## Troponin T, skeletal muscle (up), Drosophila melanogaster

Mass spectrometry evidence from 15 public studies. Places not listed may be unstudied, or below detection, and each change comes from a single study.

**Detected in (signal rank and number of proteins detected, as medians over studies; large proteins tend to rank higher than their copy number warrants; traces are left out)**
whole body; no. 19 of 3100 (3 studies, 17 to 42)
flight muscle; no. 17 of 2200 (1 study)
prepupa; no. 57 of 6900 (1 study)
head; no. 61 of 5300 (3 studies, 53 to 270)
larva; no. 60 of 5100 (2 studies, 34 to 86)
female reproductive tract; no. 71 of 1700 (1 study)
testis; no. 440 of 5700 (1 study)
midgut; no. 230 of 1400 (3 studies, 150 to 280)
male accessory gland; no. 270 of 1500 (1 study)

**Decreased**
P. entomophila infection (16 h) vs uninfected [dissected guts of adult female Drosophila melanogaster]: 1.8x (n=5)

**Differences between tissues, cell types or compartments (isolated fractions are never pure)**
jump muscle vs flight muscle [Drosophila melanogaster]: 2.8x higher (n=2)